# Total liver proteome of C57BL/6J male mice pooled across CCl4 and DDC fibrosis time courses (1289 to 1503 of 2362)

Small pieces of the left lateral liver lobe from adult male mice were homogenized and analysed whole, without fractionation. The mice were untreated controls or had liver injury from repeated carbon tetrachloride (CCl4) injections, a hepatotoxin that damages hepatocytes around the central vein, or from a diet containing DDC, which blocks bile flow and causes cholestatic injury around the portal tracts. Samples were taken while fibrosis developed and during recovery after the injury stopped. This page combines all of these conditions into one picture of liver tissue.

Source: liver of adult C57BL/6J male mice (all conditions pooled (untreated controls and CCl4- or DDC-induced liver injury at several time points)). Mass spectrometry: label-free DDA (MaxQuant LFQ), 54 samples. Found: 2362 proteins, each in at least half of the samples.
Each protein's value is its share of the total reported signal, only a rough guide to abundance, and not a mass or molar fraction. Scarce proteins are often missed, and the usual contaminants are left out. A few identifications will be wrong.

• Atp6v0d1, V-type proton ATPase subunit d 1 [37 ppm, detected in 53 of 54]
• Tomm40, Mitochondrial import receptor subunit TOM40 homolog [37 ppm]
• Ilk, Scaffold protein ILK [36 ppm]
• Xpo1, Exportin-1 [36 ppm]
• Cyp7b1, Cytochrome P450 7B1 [36 ppm, detected in 44 of 54]
• Kng1, Kininogen-1 [36 ppm]
• Nudt12, NAD-capped RNA hydrolase NUDT12 [36 ppm]
• Samhd1, Deoxynucleoside triphosphate triphosphohydrolase SAMHD1 [36 ppm]
• Mvk, Mevalonate kinase [36 ppm, detected in 52 of 54]
• Tomm22, Mitochondrial import receptor subunit TOM22 homolog [36 ppm]
• Ddx3y, ATP-dependent RNA helicase DDX3Y [36 ppm]
• Tmed5, Transmembrane emp24 domain-containing protein 5 [35 ppm, detected in 38 of 54]
• Ap3b1, AP-3 complex subunit beta-1 [35 ppm]
• Dcn, Decorin [35 ppm, detected in 52 of 54]
• Naga, Alpha-N-acetylgalactosaminidase [35 ppm, detected in 53 of 54]
• Rmdn3, Regulator of microtubule dynamics protein 3 [35 ppm]
• Ndufa6, NADH dehydrogenase [ubiquinone] 1 alpha subcomplex subunit 6 [35 ppm, detected in 53 of 54]
• Srsf2, Serine/arginine-rich splicing factor 2 [35 ppm]
• Acbd5, Acyl-CoA-binding domain-containing protein 5 [35 ppm]
• Tnpo1, Transportin-1 [35 ppm]
• Gpd1l, Glycerol-3-phosphate dehydrogenase 1-like protein [35 ppm, detected in 53 of 54]
• Mrpl37, Large ribosomal subunit protein mL37 [35 ppm, detected in 53 of 54]
• Wars1, Tryptophan--tRNA ligase, cytoplasmic [35 ppm]
• Mtdh, Protein LYRIC [35 ppm]
• Cpped1, Serine/threonine-protein phosphatase CPPED1 [35 ppm]
• Hmox1, Heme oxygenase 1 [35 ppm, detected in 47 of 54]
• Tmem14c, Transmembrane protein 14C [35 ppm, detected in 53 of 54]
• Mocs1, Molybdenum cofactor biosynthesis protein 1 [35 ppm]
• Serbp1, SERPINE1 mRNA-binding protein 1 [35 ppm, detected in 53 of 54]
• Lgals3bp, Galectin-3-binding protein [35 ppm]
• Dhcr24, Delta(24)-sterol reductase [34 ppm, detected in 52 of 54]
• Nat8f1, N-acetyltransferase 8F1 [34 ppm, detected in 49 of 54]
• Sorbs2, Sorbin and SH3 domain-containing protein 2 [34 ppm]
• Ptbp3, Polypyrimidine tract-binding protein 3 [34 ppm, detected in 52 of 54]
• Tpm4, Tropomyosin alpha-4 chain [34 ppm]
• Pdlim5, PDZ and LIM domain protein 5 [34 ppm]
• Ca5a, Carbonic anhydrase 5A, mitochondrial [34 ppm, detected in 53 of 54]
• Man1a1, Mannosyl-oligosaccharide 1,2-alpha-mannosidase IA [34 ppm]
• Tm7sf2, Delta(14)-sterol reductase TM7SF2 [34 ppm, detected in 52 of 54]
• Atp6v1h, V-type proton ATPase subunit H [34 ppm]
• Mtx2, Metaxin-2 [33 ppm, detected in 53 of 54]
• Pdcd6, Programmed cell death protein 6 [33 ppm, detected in 48 of 54]
• Derl2, Derlin-2 [33 ppm, detected in 45 of 54]
• Gnas, Guanine nucleotide-binding protein G(s) subunit alpha isoforms XLas [33 ppm]
• Elovl2, Very long chain fatty acid elongase 2 [33 ppm]
• Ptges2, Prostaglandin E synthase 2 [33 ppm]
• Pfkfb1, 6-phosphofructo-2-kinase/fructose-2,6-bisphosphatase 1 [33 ppm]
• Mtnd4, NADH-ubiquinone oxidoreductase chain 4 [33 ppm, detected in 45 of 54]
• Stat1, Signal transducer and activator of transcription 1 [33 ppm]
• Plin2, Perilipin-2 [33 ppm, detected in 44 of 54]
• Csde1, Cold shock domain-containing protein E1 [33 ppm]
• Capn1, Calpain-1 catalytic subunit [33 ppm, detected in 51 of 54]
• Pgm2, Phosphopentomutase [32 ppm]
• Tmco1, Calcium load-activated calcium channel [32 ppm, detected in 50 of 54]
• Gstm5, Glutathione S-transferase Mu 5 [32 ppm, detected in 53 of 54]
• Ttr, Transthyretin [32 ppm, detected in 53 of 54]
• Ppa2, Inorganic pyrophosphatase 2, mitochondrial [32 ppm]
• Ruvbl2, RuvB-like 2 [32 ppm]
• Cryl1, Lambda-crystallin homolog [32 ppm]
• Ndufb11, NADH dehydrogenase [ubiquinone] 1 beta subcomplex subunit 11, mitochondrial [32 ppm, detected in 49 of 54]
• Cyfip1, Cytoplasmic FMR1-interacting protein 1 [32 ppm]
• Rbm39, RNA-binding protein 39 [32 ppm]
• Tat, Tyrosine aminotransferase [32 ppm, detected in 50 of 54]
• Myo18a, Unconventional myosin-XVIIIa [32 ppm]
• Eif4h, Eukaryotic translation initiation factor 4H [32 ppm, detected in 48 of 54]
• Purb, Transcriptional regulator protein Pur-beta [32 ppm]
• Atp5f1e, ATP synthase F(1) complex subunit epsilon, mitochondrial [32 ppm, detected in 33 of 54]
• Sar1a, Small COPII coat GTPase SAR1A [32 ppm, detected in 52 of 54]
• Ube2d3/Ube2d2, Ubiquitin-conjugating enzyme E2 D3 [31 ppm, detected in 39 of 54]
• Ndufa3, NADH dehydrogenase [ubiquinone] 1 alpha subcomplex subunit 3 [31 ppm, detected in 29 of 54]
• H2az2/H2az1, Histone H2A.V [31 ppm, detected in 45 of 54]
• Adsl, Adenylosuccinate lyase [31 ppm]
• Crip2, Cysteine-rich protein 2 [31 ppm, detected in 49 of 54]
• Slc67a1, Solute carrier family 22 member 18 [31 ppm, detected in 47 of 54]
• Gimap4, GTPase IMAP family member 4 [31 ppm]
• Ap3m1, AP-3 complex subunit mu-1 [31 ppm]
• Ppp1cb, Serine/threonine-protein phosphatase PP1-beta catalytic subunit [31 ppm]
• Tbcel, Tubulin-specific chaperone cofactor E-like protein [31 ppm]
• Afmid, Kynurenine formamidase [31 ppm]
• Akr1e2, 1,5-anhydro-D-fructose reductase [31 ppm]
• Lipa, Lysosomal acid lipase/cholesteryl ester hydrolase [31 ppm, detected in 53 of 54]
• Gorasp2, Golgi reassembly-stacking protein 2 [31 ppm]
• Nqo1, NAD(P)H dehydrogenase [quinone] 1 [31 ppm, detected in 50 of 54]
• Impa1, Inositol monophosphatase 1 [31 ppm]
• Rbm47, RNA-binding protein 47 [31 ppm]
• Nap1l1, Nucleosome assembly protein 1-like 1 [31 ppm, detected in 53 of 54]
• Tm9sf4, Transmembrane 9 superfamily member 4 [31 ppm, detected in 50 of 54]
• Tmem214, Transmembrane protein 214 [31 ppm]
• Mif, Macrophage migration inhibitory factor [30 ppm, detected in 52 of 54]
• Myl6, Myosin light polypeptide 6 [30 ppm, detected in 53 of 54]
• M6pr, Cation-dependent mannose-6-phosphate receptor [30 ppm, detected in 51 of 54]
• Cox6b1, Cytochrome c oxidase subunit 6B1 [30 ppm, detected in 46 of 54]
• Erlin2, Erlin-2 [30 ppm, detected in 52 of 54]
• Chchd3, MICOS complex subunit Mic19 [30 ppm, detected in 52 of 54]
• Eif3m, Eukaryotic translation initiation factor 3 subunit M [30 ppm]
• Rmdn2, Regulator of microtubule dynamics protein 2 [30 ppm, detected in 53 of 54]
• Ssb, Lupus La protein homolog [30 ppm]
• Cfb, Complement factor B [30 ppm, detected in 53 of 54]
• Atad1, Outer mitochondrial transmembrane helix translocase [30 ppm]
• Pmm2, Phosphomannomutase 2 [30 ppm]
• Nfs1, Cysteine desulfurase [30 ppm]
• Scarb2, Lysosome membrane protein 2 [30 ppm, detected in 47 of 54]
• Rps12, Small ribosomal subunit protein eS12 [29 ppm]
• Scrn3, Secernin-3 [29 ppm, detected in 51 of 54]
• Nags, N-acetylglutamate synthase, mitochondrial [29 ppm]
• Osbpl1a, Oxysterol-binding protein-related protein 1 [29 ppm]
• Prrc1, Protein PRRC1 [29 ppm, detected in 45 of 54]
• Yars1, Tyrosine--tRNA ligase, cytoplasmic [29 ppm]
• Mat2a, S-adenosylmethionine synthase isoform type-2 [29 ppm, detected in 43 of 54]
• Drg1, Developmentally-regulated GTP-binding protein 1 [29 ppm]
• Tinagl1, Tubulointerstitial nephritis antigen-like [29 ppm]
• Dusp3, Dual specificity protein phosphatase 3 [29 ppm]
• Derl1, Derlin-1 [29 ppm, detected in 49 of 54]
• Kif5b, Kinesin-1 heavy chain [29 ppm]
• Ap2s1, AP-2 complex subunit sigma [29 ppm, detected in 51 of 54]
• Abcc3, ATP-binding cassette sub-family C member 3 [29 ppm, detected in 51 of 54]
• Ndufb9, NADH dehydrogenase [ubiquinone] 1 beta subcomplex subunit 9 [29 ppm]
• Phyhd1, Phytanoyl-CoA dioxygenase domain-containing protein 1 [29 ppm]
• Mia3, Transport and Golgi organization protein 1 homolog [28 ppm, detected in 52 of 54]
• Sephs1, Selenide, water dikinase 1 [28 ppm, detected in 44 of 54]
• Uba5, Ubiquitin-like modifier-activating enzyme 5 [28 ppm, detected in 53 of 54]
• Idh3a, Isocitrate dehydrogenase [NAD] subunit alpha, mitochondrial [28 ppm]
• Ruvbl1, RuvB-like 1 [28 ppm, detected in 53 of 54]
• Tpt1, Translationally-controlled tumor protein [28 ppm]
• Rtn3, Reticulon-3 [28 ppm, detected in 53 of 54]
• Chordc1, Cysteine and histidine-rich domain-containing protein 1 [28 ppm]
• Rps29, Small ribosomal subunit protein uS14 [28 ppm, detected in 50 of 54]
• Memo1, Protein MEMO1 [28 ppm, detected in 53 of 54]
• Ahcyl1, S-adenosylhomocysteine hydrolase-like protein 1 [28 ppm]
• Epb41, Protein 4.1 [28 ppm, detected in 53 of 54]
• Ppcs, Phosphopantothenate--cysteine ligase [28 ppm]
• Prkar1a, cAMP-dependent protein kinase type I-alpha regulatory subunit [28 ppm]
• Tmpo, Lamina-associated polypeptide 2, isoforms beta/delta/epsilon/gamma [28 ppm, detected in 50 of 54]
• Coro7, Coronin-7 [28 ppm]
• Afg3l2, Mitochondrial inner membrane m-AAA protease component AFG3L2 [28 ppm]
• Lamp1, Lysosome-associated membrane glycoprotein 1 [27 ppm, detected in 49 of 54]
• Cops3, COP9 signalosome complex subunit 3 [27 ppm, detected in 53 of 54]
• Srsf5, Serine/arginine-rich splicing factor 5 [27 ppm, detected in 48 of 54]
• Man2b1, Lysosomal alpha-mannosidase [27 ppm]
• Abhd11, sn-1-specific diacylglycerol lipase ABHD11 [27 ppm, detected in 47 of 54]
• Atg7, Ubiquitin-like modifier-activating enzyme ATG7 [27 ppm]
• Slc35d1, Nucleotide sugar transporter SLC35D1 [27 ppm, detected in 46 of 54]
• Psmb8, Proteasome subunit beta type-8 [27 ppm, detected in 50 of 54]
• Capg, Macrophage-capping protein [27 ppm, detected in 44 of 54]
• Pigr, Polymeric immunoglobulin receptor [27 ppm, detected in 53 of 54]
• Actr1b, Beta-centractin [27 ppm, detected in 48 of 54]
• Cars1, Cysteine--tRNA ligase, cytoplasmic [27 ppm]
• Ppt1, Palmitoyl-protein thioesterase 1 [27 ppm, detected in 53 of 54]
• Vps13c, Intermembrane lipid transfer protein VPS13C [27 ppm, detected in 48 of 54]
• Pxmp2, Peroxisomal membrane protein 2 [27 ppm]
• Flii, Protein flightless-1 homolog [27 ppm]
• St13, Hsc70-interacting protein [27 ppm, detected in 51 of 54]
• Dkc1, H/ACA ribonucleoprotein complex subunit DKC1 [27 ppm]
• Cyp8b1, 7-alpha-hydroxycholest-4-en-3-one 12-alpha-hydroxylase [26 ppm, detected in 40 of 54]
• Timm50, Mitochondrial import inner membrane translocase subunit TIM50 [26 ppm, detected in 53 of 54]
• Hdhd2, Haloacid dehalogenase-like hydrolase domain-containing protein 2 [26 ppm]
• Ddx19a, ATP-dependent RNA helicase DDX19A [26 ppm, detected in 52 of 54]
• Anxa11, Annexin A11 [26 ppm]
• G3bp2, Ras GTPase-activating protein-binding protein 2 [26 ppm]
• Tmem33, Transmembrane protein 33 [26 ppm, detected in 42 of 54]
• Rer1, Protein RER1 [26 ppm, detected in 50 of 54]
• Arfgap2, ADP-ribosylation factor GTPase-activating protein 2 [26 ppm, detected in 53 of 54]
• Fbn1, Fibrillin-1 [26 ppm, detected in 34 of 54]
• Hm13, Signal peptide peptidase [26 ppm]
• Cstb, Cystatin-B [26 ppm, detected in 44 of 54]
• Map2k2, Dual specificity mitogen-activated protein kinase kinase 2 [26 ppm]
• Coq9, Ubiquinone biosynthesis protein COQ9, mitochondrial [26 ppm]
• Dpm1, Dolichol-phosphate mannosyltransferase subunit 1 [26 ppm, detected in 53 of 54]
• Tspo, Translocator protein [26 ppm, detected in 45 of 54]
• Lpgat1, Acyl-CoA:lysophosphatidylglycerol acyltransferase 1 [25 ppm]
• Auh, Methylglutaconyl-CoA hydratase, mitochondrial [25 ppm]
• Sdhd, Succinate dehydrogenase [ubiquinone] cytochrome b small subunit, mitochondrial [25 ppm, detected in 50 of 54]
• Ipo7, Importin-7 [25 ppm]
• Snrpd2, Small nuclear ribonucleoprotein Sm D2 [25 ppm, detected in 48 of 54]
• Sfxn3, Sideroflexin-3 [25 ppm, detected in 44 of 54]
• Pex6, Peroxisomal ATPase PEX6 [25 ppm]
• Cyp2d11, Cytochrome P450 2D11 [25 ppm, detected in 44 of 54]
• Soat2, Sterol O-acyltransferase 2 [25 ppm, detected in 53 of 54]
• Ndufb3, NADH dehydrogenase [ubiquinone] 1 beta subcomplex subunit 3 [25 ppm, detected in 52 of 54]
• Sdsl, Serine dehydratase-like [25 ppm, detected in 50 of 54]
• Adrm1, Proteasomal ubiquitin receptor ADRM1 [25 ppm, detected in 49 of 54]
• Mov10, Putative helicase MOV-10 [25 ppm]
• Mal2, Protein MAL2 [25 ppm, detected in 50 of 54]
• Ergic1, Endoplasmic reticulum-Golgi intermediate compartment protein 1 [25 ppm, detected in 53 of 54]
• Flad1, FAD synthase [25 ppm]
• Dsg2, Desmoglein-2 [25 ppm]
• Prelp, Prolargin [25 ppm, detected in 49 of 54]
• Ptrh2, Peptidyl-tRNA hydrolase 2, mitochondrial [25 ppm, detected in 50 of 54]
• Acp1, Low molecular weight phosphotyrosine protein phosphatase [24 ppm, detected in 41 of 54]
• Tjp1, Tight junction protein 1 [24 ppm]
• Ufl1, E3 UFM1-protein ligase 1 [24 ppm]
• Rab8a, Ras-related protein Rab-8A [24 ppm, detected in 49 of 54]
• Cfl2, Cofilin-2 [24 ppm, detected in 52 of 54]
• Parp9, Protein mono-ADP-ribosyltransferase PARP9 [24 ppm, detected in 52 of 54]
• Vapb, Vesicle-associated membrane protein-associated protein B [24 ppm, detected in 52 of 54]
• Bche, Cholinesterase [24 ppm, detected in 53 of 54]
• Rtn4ip1, NAD(P)H oxidoreductase RTN4IP1, mitochondrial [24 ppm, detected in 52 of 54]
• Cttn, Src substrate cortactin [24 ppm]
• Rigi, Antiviral innate immune response receptor RIG-I [24 ppm, detected in 53 of 54]
• Cad, Multifunctional protein CAD [24 ppm]
• Itih1, Inter-alpha-trypsin inhibitor heavy chain H1 [24 ppm, detected in 50 of 54]
• Hnmt, Histamine N-methyltransferase [24 ppm, detected in 49 of 54]
• Ociad1, OCIA domain-containing protein 1 [24 ppm, detected in 52 of 54]
• Hpgd, 15-hydroxyprostaglandin dehydrogenase [NAD(+)] [24 ppm, detected in 47 of 54]
• Mtx1, Metaxin-1 [24 ppm]
• Eif3h, Eukaryotic translation initiation factor 3 subunit H [24 ppm, detected in 53 of 54]
• Naa15, N-alpha-acetyltransferase 15, NatA auxiliary subunit [24 ppm]
• Arl6ip5, PRA1 family protein 3 [24 ppm]
• Tagln2, Transgelin-2 [24 ppm, detected in 52 of 54]
• Lcn2, Neutrophil gelatinase-associated lipocalin [24 ppm, detected in 33 of 54]
• Eml2, Echinoderm microtubule-associated protein-like 2 [24 ppm, detected in 51 of 54]
• Tm9sf3, Transmembrane 9 superfamily member 3 [23 ppm]
• Ecpas, Proteasome adapter and scaffold protein ECM29 [23 ppm]
• Slc25a45, Solute carrier family 25 member 45 [23 ppm, detected in 48 of 54]
• Ppp6c, Serine/threonine-protein phosphatase 6 catalytic subunit [23 ppm, detected in 53 of 54]